**EXOC1 Exocyst complex component 1 in Sus scrofa**

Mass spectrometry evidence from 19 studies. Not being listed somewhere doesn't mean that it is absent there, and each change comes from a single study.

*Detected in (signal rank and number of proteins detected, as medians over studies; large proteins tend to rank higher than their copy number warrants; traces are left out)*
* artery  no. 310 of 2100 (1 study)
* pituitary gland  no. 1100 of 6400 (1 study)
* cerebral cortex  no. 1300 of 4600 (1 study)
* caudate nucleus  no. 1500 of 5100 (1 study)
* endometrium  no. 1600 of 5100 (1 study)
* granulosa cells  no. 1500 of 4300 (1 study)
* peripheral blood mononuclear cells  no. 1400 of 2800 (1 study)
* proximal colon  no. 1700 of 3500 (1 study)
* anterior pituitary cells  no. 2300 of 6400 (1 study)
* left atrium  no. 2200 of 5200 (1 study)
* pancreatic ductal organoids  no. 2800 of 8300 (1 study)
* pancreas  no. 2500 of 6500 (2 studies, 2100 to 3000)
* right atrium  no. 2300 of 5200 (1 study)
* left ventricle  no. 2300 of 5000 (1 study)
* heart left ventricle  no. 2000 of 3500 (1 study)
* skeletal muscle  no. 2000 of 3000 (1 study)
* lung lower lobe  no. 2100 of 3200 (1 study)
* lung  no. 2900 of 6100 (1 study)
* right ventricle  no. 2700 of 5000 (1 study)
* kidney  no. 2200 of 3300 (1 study)
* lung  no. 2700 of 4600 (1 study)
* cecum  no. 2500 of 3500 (1 study)
* liver  no. 3400 of 5600 (1 study)

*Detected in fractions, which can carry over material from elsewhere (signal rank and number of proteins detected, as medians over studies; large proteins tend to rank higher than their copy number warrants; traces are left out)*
* artery, decellularized extracellular matrix  no. 430 of 2400 (1 study)